Drosophila melanogaster Dmel\CG3061, RH07106p [Q9VFP0]

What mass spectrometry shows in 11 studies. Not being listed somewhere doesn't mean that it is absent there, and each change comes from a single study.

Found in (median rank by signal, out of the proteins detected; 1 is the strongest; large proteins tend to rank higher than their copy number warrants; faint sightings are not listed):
• male accessory gland [#1000 of 1500 (1 study)]
• larva [#2300 of 5100 (2 studies, 2200 to 2400)]
• prepupa [#2800 of 6900 (1 study)]
• testis [#2800 of 5700 (1 study)]
• head [#2900 of 5800 (2 studies, 2500 to 3300)]
• S2R+ cells [#2800 of 4200 (1 study)]

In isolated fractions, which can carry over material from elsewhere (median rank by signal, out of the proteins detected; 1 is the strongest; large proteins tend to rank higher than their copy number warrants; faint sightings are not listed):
• L2-4 cells, final pellet [#940 of 3300 (1 study)]

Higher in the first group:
• salm knockdown vs wild type — indirect flight muscles of adult Drosophila melanogaster — 1.4-fold (n=2)
• Fl(2)d knockdown vs lacZ control knockdown — Drosophila S2R+ cells — 2.1-fold (n=4)

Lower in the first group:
• P. entomophila infection (16 h) vs uninfected — dissected guts of adult male Drosophila melanogaster — 1.7-fold (n=5)

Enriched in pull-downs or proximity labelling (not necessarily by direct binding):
• Hrp48-GFP pull-down vs GFP alone — anti-GFP pull-downs from ovaries of transgenic Drosophila melanogaster flies — quantified only in Hrp48 (n=3)
• Vasa-GFP pull-down vs GFP alone — anti-GFP pull-downs from ovaries of transgenic Drosophila melanogaster flies — quantified only in Vasa (n=3)

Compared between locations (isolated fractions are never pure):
• jump muscle vs flight muscle — Drosophila melanogaster — 1.4-fold higher (n=2)